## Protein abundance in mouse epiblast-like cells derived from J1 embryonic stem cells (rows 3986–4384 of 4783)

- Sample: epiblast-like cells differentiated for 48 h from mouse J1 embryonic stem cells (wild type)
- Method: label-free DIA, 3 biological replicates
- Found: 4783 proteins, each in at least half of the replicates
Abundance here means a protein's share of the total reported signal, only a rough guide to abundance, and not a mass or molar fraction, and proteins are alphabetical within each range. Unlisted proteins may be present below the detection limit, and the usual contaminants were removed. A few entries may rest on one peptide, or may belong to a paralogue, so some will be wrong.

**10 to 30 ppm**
- Aar2, Protein AAR2 homolog
- Acadvl, Very long-chain specific acyl-CoA dehydrogenase, mitochondrial
- Ada, Adenosine deaminase
- Aldh1b1, Aldehyde dehydrogenase X, mitochondrial
- Anapc16, Anaphase-promoting complex subunit 16
- Anapc7, Anaphase-promoting complex subunit 7
- Ankfy1, Rabankyrin-5
- Ankrd27, Ankyrin repeat domain-containing protein 27
- Anxa3, Annexin A3
- Appl1, DCC-interacting protein 13-alpha
- Arid2, AT-rich interactive domain-containing protein 2
- Arl6ip5, PRA1 family protein 3
- Blm, RecQ-like DNA helicase BLM
- Brd9, Bromodomain-containing protein 9
- Cactin, Splicing factor Cactin
- Cand2, Cullin-associated NEDD8-dissociated protein 2
- Cd151, CD151 antigen
- Cenpq, Centromere protein Q
- Cenps, Centromere protein S
- Chchd6, MICOS complex subunit Mic25
- Ciao1, Probable cytosolic iron-sulfur protein assembly protein CIAO1
- Coq5, 2-methoxy-6-polyprenyl-1,4-benzoquinol methylase, mitochondrial
- Coro7, Coronin-7
- Cradd, Death domain-containing protein CRADD
- Ctu1, Cytoplasmic tRNA 2-thiolation protein 1
- Cwc22, Pre-mRNA-splicing factor CWC22 homolog
- Cyb5r4, Cytochrome b5 reductase 4
- Dis3l2, DIS3-like exonuclease 2
- Dpp9, Dipeptidyl peptidase 9
- Dtnb, Dystrobrevin beta
- Dus1l, tRNA-dihydrouridine(16/17) synthase [NAD(P)(+)]-like
- Ehmt2, Histone-lysine N-methyltransferase EHMT2
- Eif4g3, Eukaryotic translation initiation factor 4 gamma 3
- Eloa, Elongin-A
- Esco2, N-acetyltransferase ESCO2
- Fam76a, Protein FAM76A
- Fam91a1, Protein FAM91A1
- Gemin4, Gem (Nuclear organelle) associated protein 4
- Git2, ARF GTPase-activating protein GIT2
- Gla, Alpha-galactosidase A
- Gm14305, Novel KRAB box and zinc finger, C2H2 type domain containing protein
- Gm14393, Predicted gene 14393
- Gon4l, GON-4-like protein
- Gpalpp1, GPALPP motifs-containing protein 1
- Gpx2, Glutathione peroxidase 2
- Grhl2, Grainyhead-like protein 2 homolog
- Gtf3c5, General transcription factor 3C polypeptide 5
- Hagh, Hydroxyacylglutathione hydrolase, mitochondrial
- Haus1, HAUS augmin-like complex subunit 1
- Hdac6, Protein deacetylase HDAC6
- Hira, Protein HIRA
- Hspa13, Heat shock 70 kDa protein 13
- Ints11, Integrator complex subunit 11
- Ints2, Integrator complex subunit 2
- Iqgap3, IQ motif containing GTPase activating protein 3
- Ireb2, Iron-responsive element-binding protein 2
- Jagn1, Protein jagunal homolog 1
- Kansl3, KAT8 regulatory NSL complex subunit 3
- Kat5, Histone acetyltransferase KAT5
- Klf5, Krueppel-like factor 5
- Lcor, Ligand dependent nuclear receptor corepressor
- Ltn1, E3 ubiquitin-protein ligase listerin
- Mafg, Transcription factor MafG
- Maged1, Melanoma-associated antigen D1
- Mapk8, Stress-activated protein kinase JNK
- Mcm10, Protein MCM10 homolog
- Mier1, Mesoderm induction early response protein 1
- Mrpl32, Large ribosomal subunit protein bL32m
- Msi1, RNA-binding protein Musashi homolog 1
- Mtarc2, Mitochondrial amidoxime reducing component 2
- Mtmr7, Phosphatidylinositol-3-phosphate phosphatase MTMR7
- Mtmr9, Myotubularin-related protein 9
- Myo10, Unconventional myosin-X
- Myo9b, Unconventional myosin-IXb
- Nat9, Alpha/beta-tubulin-N-acetyltransferase 9
- Ncam1, Neural cell adhesion molecule 1
- Ncoa3, Nuclear receptor coactivator
- Necap2, Adaptin ear-binding coat-associated protein 2
- Nedd1, Protein NEDD1
- Nit1, Deaminated glutathione amidase
- Npl, N-acetylneuraminate lyase
- Nrbp1, Nuclear receptor-binding protein
- Nsrp1, Nuclear speckle splicing regulatory protein 1
- Nup160, Nuclear pore complex protein Nup160
- Ogfr, Opioid growth factor receptor
- Osbp, Oxysterol-binding protein 1
- P3h1, Prolyl 3-hydroxylase 1
- Paip1, Polyadenylate-binding protein-interacting protein 1
- Papss1, Bifunctional 3'-phosphoadenosine 5'-phosphosulfate synthase 1
- Pitpnc1, Cytoplasmic phosphatidylinositol transfer protein 1
- Pkp4, Plakophilin-4
- Pla2g6, 85/88 kDa calcium-independent phospholipase A2
- Ppcs, Phosphopantothenate--cysteine ligase
- Prkcd, Protein kinase C delta type
- Prmt9, Protein arginine N-methyltransferase 9
- Prxl2b, Prostamide/prostaglandin F synthase
- Ptcd1, Pentatricopeptide repeat-containing protein 1, mitochondrial
- Ptpn12, Tyrosine-protein phosphatase non-receptor type 12
- Q5EBG8, Uncharacterized protein C1orf50 homolog
- Rap2c, Ras-related protein Rap-2c
- Rasa1, Ras GTPase-activating protein 1
- Recql, ATP-dependent DNA helicase Q1
- Rnf17, RING finger protein 17
- Rps19bp1, Active regulator of SIRT1
- S100a13, Protein S100-A13
- Slc12a4, Solute carrier family 12 member 4
- Slc12a7, Solute carrier family 12 member 7
- Src, Proto-oncogene tyrosine-protein kinase Src
- Stx5, Syntaxin-5
- Surf2, Surfeit locus protein 2
- Tada2a, Transcriptional adapter 2-alpha
- Taf1c, TATA box-binding protein-associated factor RNA polymerase I subunit C
- Tbc1d22a, TBC1 domain family member 22A
- Tcf25, Ribosome quality control complex subunit TCF25
- Terf2ip, Telomeric repeat-binding factor 2-interacting protein 1
- Thap11, THAP domain-containing protein 11
- Timm50, Mitochondrial import inner membrane translocase subunit TIM50
- Tlk1, Serine/threonine-protein kinase tousled-like 1
- Tm9sf2, Transmembrane 9 superfamily member 2
- Tp53, Cellular tumor antigen p53
- Trappc3, Trafficking protein particle complex subunit 3
- Trio, Triple functional domain protein
- Trp53rka, non-specific serine/threonine protein kinase
- Usp36, Ubiquitin carboxyl-terminal hydrolase 36
- Utp14b, U3 small nucleolar RNA-associated protein 14 homolog B
- Vps45, Vacuolar protein sorting-associated protein 45
- Wdr37, WD repeat-containing protein 37
- Yeats4, YEATS domain-containing protein 4
- Zfp1010, Zinc finger protein 1010
- Zfp444, Zinc finger protein 444
- Znf467, Zinc finger protein 467

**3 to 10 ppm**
- 1110059E24Rik, Uncharacterized protein C9orf85 homolog
- Abcb7, Iron-sulfur clusters transporter ABCB7, mitochondrial
- Abcc4, ATP-binding cassette sub-family C member 4
- Abcd3, ATP-binding cassette sub-family D member 3
- Acad8, Isobutyryl-CoA dehydrogenase, mitochondrial
- Acadsb, Short/branched chain specific acyl-CoA dehydrogenase, mitochondrial
- Acsf2, Medium-chain acyl-CoA ligase ACSF2, mitochondrial
- Adar, Double-stranded RNA-specific adenosine deaminase
- Add3, Gamma-adducin
- Adgrl2, Adhesion G protein-coupled receptor L2
- Aftph, Aftiphilin
- Ahnak, AHNAK nucleoprotein
- Akt1, RAC-alpha serine/threonine-protein kinase
- Aldh5a1, Succinate-semialdehyde dehydrogenase, mitochondrial
- Alkbh3, Alpha-ketoglutarate-dependent dioxygenase alkB homolog 3
- Alkbh5, RNA demethylase ALKBH5
- Anapc4, Anaphase-promoting complex subunit 4
- Anapc5, Anaphase-promoting complex subunit 5
- Arhgap21, Rho GTPase-activating protein 21
- Arl15, ADP-ribosylation factor-like protein 15
- Arxes1/Arxes2, Adipocyte-related X-chromosome expressed sequence 1
- Asnsd1, Asparagine synthetase domain containing 1
- Atad5, ATPase family AAA domain-containing protein 5
- Ate1, Arginyl-tRNA--protein transferase 1
- Atf2, Cyclic AMP-dependent transcription factor ATF-2
- Bap1, Ubiquitin carboxyl-terminal hydrolase BAP1
- Bbc3, Bcl-2-binding component 3
- Bcap31, B-cell receptor-associated protein 31
- Bckdk, Branched-chain alpha-ketoacid dehydrogenase kinase
- Bphl, Serine hydrolase BPHL
- Bpnt2, Golgi-resident adenosine 3',5'-bisphosphate 3'-phosphatase
- Bri3bp, BRI3-binding protein
- Ca13, Carbonic anhydrase 13
- Cab39l, Calcium-binding protein 39-like
- Cadm1, Cell adhesion molecule 1
- Calb2, Calretinin
- Cbll1, E3 ubiquitin-protein ligase Hakai
- Ccdc61, Centrosomal protein CCDC61
- Ccdc88c, Protein Daple
- Cdc42bpb, Serine/threonine-protein kinase MRCK beta
- Cenpe, Centromere-associated protein E
- Cep55, Centrosomal protein of 55 kDa
- Cers4, Ceramide synthase 4
- Cgnl1, Cingulin-like protein 1
- Ciao2a, Cytosolic iron-sulfur assembly component 2A
- Cmc1, COX assembly mitochondrial protein homolog
- Cog5, Conserved oligomeric Golgi complex subunit 5
- Commd2, COMM domain-containing protein 2
- Commd5, COMM domain-containing protein 5
- Commd9, COMM domain-containing protein 9
- Coq9, Ubiquinone biosynthesis protein COQ9, mitochondrial
- Csnk1e, Casein kinase I isoform epsilon
- Cwc15, Spliceosome-associated protein CWC15 homolog
- Dapk3, Death-associated protein kinase 3
- Dctn5, Dynactin subunit 5
- Ddx28, Probable ATP-dependent RNA helicase DDX28
- Dennd4c, DENN domain-containing protein 4C
- Dennd6a, Protein DENND6A
- Deptor, DEP domain-containing mTOR-interacting protein
- Dgcr8, Microprocessor complex subunit DGCR8
- Diaph2, Protein diaphanous homolog 2
- Diaph3, Protein diaphanous homolog 3
- Dmd, Dystrophin Dp71a
- Dnajc6, Auxilin
- Dpysl5, Dihydropyrimidinase-related protein 5
- DSCC1, Sister chromatid cohesion protein DCC1
- Dus3l, tRNA-dihydrouridine(47) synthase [NAD(P)(+)]
- Dyrk1a, Dual specificity tyrosine-phosphorylation-regulated kinase 1A
- Ears2, Nondiscriminating glutamyl-tRNA synthetase EARS2, mitochondrial
- Ecd, Protein ecdysoneless homolog
- Ephx2, Bifunctional epoxide hydrolase 2
- Epn1, Epsin-1
- Epop, Elongin BC and Polycomb repressive complex 2-associated protein
- Eps15, Epidermal growth factor receptor substrate 15
- Erich1, Glutamate rich 1
- Erlin1, Erlin-1
- Esyt2, Extended synaptotagmin-2
- Exoc5, Exocyst complex component 5
- Exosc4, Exosome complex component RRP41
- Fam8a1, Family with sequence similarity 8, member A1
- Fanci, Fanconi anemia group I protein homolog
- Fbxo3, F-box only protein 3
- Fbxo5, F-box only protein 5
- Fcsk, L-fucose kinase
- Fiz1, Flt3-interacting zinc finger protein 1
- Foxn3, Forkhead box protein N3
- Fra10ac1, Protein FRA10AC1 homolog
- Gaa, Lysosomal alpha-glucosidase
- Gak, Cyclin-G-associated kinase
- Gale, UDP-glucose 4-epimerase
- Gcc2, GRIP and coiled-coil domain-containing protein 2
- Gemin8, Gem-associated protein 8
- Gne, Bifunctional UDP-N-acetylglucosamine 2-epimerase/N-acetylmannosamine kinase
- Golga5, Golgin subfamily A member 5
- Golgb1, Golgin B1
- Golm2, Protein GOLM2
- Golph3l, Golgi phosphoprotein 3-like
- Gpatch8, G patch domain-containing protein 8
- Gpr107, Protein GPR107
- Gtf2h3, General transcription factor IIH subunit 3
- Gtf3c1, General transcription factor 3C polypeptide 1
- Gtpbp10, GTP-binding protein 10
- Gtpbp3, 5-taurinomethyluridine-[tRNA] synthase subunit GTPB3, mitochondrial
- H1-0, Histone H1.0
- Hectd1, E3 ubiquitin-protein ligase HECTD1
- Hmgn2, Non-histone chromosomal protein HMG-17
- Hook2, Protein Hook homolog 2
- Hook3, Protein Hook homolog 3
- Hsf1, Heat shock factor protein 1
- Hspb8, Heat shock protein beta-8
- Ibtk, Inhibitor of Bruton tyrosine kinase
- Ift22, Intraflagellar transport protein 22 homolog
- Ints10, Integrator complex subunit 10
- Ints5, Integrator complex subunit 5
- Irgm1, Immunity-related GTPase family M protein 1
- Itch, E3 ubiquitin-protein ligase Itchy
- Itga5, Integrin alpha-5
- Itpk1, Inositol-tetrakisphosphate 1-kinase
- Ivd, Isovaleryl-CoA dehydrogenase, mitochondrial
- Jade3, Protein Jade-3
- Kat6b, Histone acetyltransferase KAT6B
- Khdc4, KH homology domain-containing protein 4
- Khdrbs3, KH domain-containing, RNA-binding, signal transduction-associated protein 3
- Kif14, Kinesin-like protein KIF14
- Klc1, Kinesin light chain
- Klc3, Kinesin light chain 3
- Klf16, Krueppel-like factor 16
- Klf4, Krueppel-like factor 4
- Kyat3, Kynurenine--oxoglutarate transaminase 3
- L3mbtl3, Lethal(3)malignant brain tumor-like protein 3
- Lama5, Laminin subunit alpha-5
- Lefty2/Lefty1, Left-right determination factor 2
- Lrba, Lipopolysaccharide-responsive and beige-like anchor protein
- Lrrfip2, Leucine-rich repeat flightless-interacting protein 2
- Maff, Transcription factor MafF
- Man2b1, Lysosomal alpha-mannosidase
- Map2k3, Dual specificity mitogen-activated protein kinase kinase 3
- Mcee, Methylmalonyl-CoA epimerase, mitochondrial
- Med11, Mediator of RNA polymerase II transcription subunit 11
- Med12, Mediator of RNA polymerase II transcription subunit 12
- Med24, Mediator of RNA polymerase II transcription subunit 24
- Mettl2, tRNA N(3)-cytidine methyltransferase METTL2
- Mfn1, Mitofusin-1
- Mgmt, Methylated-DNA--protein-cysteine methyltransferase
- Mical1, [F-actin]-monooxygenase MICAL1
- Mlst8, Target of rapamycin complex subunit LST8
- Mms19, MMS19 nucleotide excision repair protein homolog
- Mplkip, M-phase-specific PLK1-interacting protein
- Mrpl33, Large ribosomal subunit protein bL33m
- Mrpl35, Large ribosomal subunit protein bL35m
- Mrps24, Small ribosomal subunit protein uS3m
- Mrps30, Large ribosomal subunit protein mL65
- Mtbp, Mdm2-binding protein
- Mtf2, Metal-response element-binding transcription factor 2
- Mtmr3, Phosphatidylinositol-3,5-bisphosphate 3-phosphatase MTMR3
- Mtrfr, Mitochondrial translation release factor in rescue
- Myof, Myoferlin
- Nck1, SH2/SH3 adapter protein Nck1
- Nckap1, Nck-associated protein 1
- Ndrg1, Protein NDRG1
- Nes, Nestin
- Nf2, Merlin
- Nfx1, Transcriptional repressor NF-X1
- Noa1, Nitric oxide-associated protein 1
- Npat, Protein NPAT
- Nradd, Death domain-containing membrane protein NRADD
- Nrbf2, Nuclear receptor-binding factor 2
- Nrde2, Nuclear exosome regulator NRDE2
- Nrm, Nurim
- Nsmce2, E3 SUMO-protein ligase NSE2
- Nt5c3a, Cytosolic 5'-nucleotidase 3A
- Nthl1, Endonuclease III-like protein 1
- Ogfod1, Prolyl 3-hydroxylase OGFOD1
- Orc6, Origin recognition complex subunit 6
- Pabir2, PABIR family member 2
- Parp2, Poly [ADP-ribose] polymerase 2
- Pask, PAS domain-containing serine/threonine-protein kinase
- Phf11, PHD finger protein 11
- Phrf1, PHD and RING finger domain-containing protein 1
- Pigs, GPI-anchor transamidase component PIGS
- Plbd2, Putative phospholipase B-like 2
- Plcb4, 1-phosphatidylinositol 4,5-bisphosphate phosphodiesterase
- Pls1, Plastin-1
- Plxna1, Plexin-A1
- Ppfibp1, Liprin-beta-1
- Ppil2, RING-type E3 ubiquitin-protein ligase PPIL2
- Ppp1r13l, RelA-associated inhibitor
- Prkar2a, cAMP-dependent protein kinase type II-alpha regulatory subunit
- Prorp, Mitochondrial ribonuclease P catalytic subunit
- Ptges2, Prostaglandin E synthase 2
- Ptgr2, Prostaglandin reductase 2
- Pxn, Paxillin
- Rabgap1, Rab GTPase-activating protein 1
- Rabgef1, Rab5 GDP/GTP exchange factor
- Rbm12b2, RNA-binding protein 12B-B
- Reep6, Receptor expression-enhancing protein 6
- Resf1, Retroelement silencing factor 1
- Rnaset2a/Rnaset2b, Ribonuclease T2-A
- Rnf34, E3 ubiquitin-protein ligase RNF34
- RO60, RNA-binding protein Ro60
- Rpl10l, Large ribosomal subunit protein uL16-like
- Rras, Ras-related protein R-Ras
- Rtf2, Replication termination factor 2
- Rxrb, Retinoic acid receptor RXR-beta
- Sacm1l, Phosphatidylinositol-3-phosphatase SAC1
- Sap25, Sin3 associated polypeptide
- Scaf1, Splicing factor, arginine/serine-rich 19
- Secisbp2, Selenocysteine insertion sequence-binding protein 2
- Sgo2a, Shugoshin 2A
- Slc25a10, Mitochondrial dicarboxylate carrier
- Slc2a3, Solute carrier family 2, facilitated glucose transporter member 3
- Slk, STE20-like serine/threonine-protein kinase
- Slmap, Sarcolemmal membrane-associated protein
- Snx4, Sorting nexin-4
- Spart, Spartin
- Spdl1, Protein Spindly
- Srcin1, SRC kinase signaling inhibitor 1
- Stat1, Signal transducer and activator of transcription 1
- Stat3, Signal transducer and activator of transcription 3
- Stk38, Serine/threonine-protein kinase 38
- Strn, Striatin
- Stx4, Syntaxin-4
- Sun1, SUN domain-containing protein 1
- Tars2, Threonine--tRNA ligase, mitochondrial
- Tatdn1, Deoxyribonuclease TATDN1
- Tax1bp1, Tax1-binding protein 1 homolog
- Tefm, Transcription elongation factor, mitochondrial
- Terf2, Telomeric repeat-binding factor 2
- Tex9, Testis-expressed protein 9
- Tfb1m, Dimethyladenosine transferase 1, mitochondrial
- Tfeb, Transcription factor EB
- Tm9sf3, Transmembrane 9 superfamily member 3
- Tmtc3, Protein O-mannosyl-transferase TMTC3
- Top3a, DNA topoisomerase 3-alpha
- Tor1b, Torsin-1B
- Tp53bp2, Apoptosis-stimulating of p53 protein 2
- Trappc12, Trafficking protein particle complex subunit 12
- Trappc4, Trafficking protein particle complex subunit 4
- Triml2, Tripartite motif family-like 2
- Triobp, TRIO and F-actin-binding protein
- Trip6, Thyroid receptor-interacting protein 6
- Trrap, Transformation/transcription domain-associated protein
- Ttc9c, Tetratricopeptide repeat protein 9C
- Tut4, Terminal uridylyltransferase 4
- Ube2h, Ubiquitin-conjugating enzyme E2 H
- Unc119, Protein unc-119 homolog A
- Urb2, URB2 ribosome biogenesis 2 homolog (S. cerevisiae)
- Urm1, Ubiquitin-related modifier 1
- Usp16, Ubiquitin carboxyl-terminal hydrolase 16
- Vps41, Vacuolar protein sorting-associated protein 41 homolog
- Wdr4, tRNA (guanine-N(7)-)-methyltransferase non-catalytic subunit WDR4
- Wdr73, Integrator complex assembly factor WDR73
- Wdr89, WD repeat-containing protein 89
- Yae1d1, Yae1 domain containing 1
- Zc3h8, Zinc finger CCCH domain-containing protein 8
- Zfand3, AN1-type zinc finger protein 3
- Zfand6, AN1-type zinc finger protein 6
- Zfp600, Zinc finger protein 600
- Zfp936, Zinc finger protein 936
- Zfp97, Zinc finger protein 97
- Zmynd11, Zinc finger MYND domain-containing protein 11
- Znf143, Zinc finger protein 143
- Znf318, Zinc finger protein 318
- Znf330, Zinc finger protein 330
- Znf385a, Zinc finger protein 385A
- Znf592, Zinc finger protein 592
- Znf740, Zinc finger protein 740
- Zscan26, Zinc finger and SCAN domain-containing protein 26